Title: Glycine max A0A0R0EL35, COP9 signalosome complex subunit 2

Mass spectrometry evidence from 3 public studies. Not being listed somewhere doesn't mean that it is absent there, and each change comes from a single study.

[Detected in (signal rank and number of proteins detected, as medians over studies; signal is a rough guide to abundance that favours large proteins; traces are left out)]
leaf: #2000 of 7200 (1 study)
seed: #1700 of 3500 (1 study)
alternative protein food: #2700 of 4300 (1 study)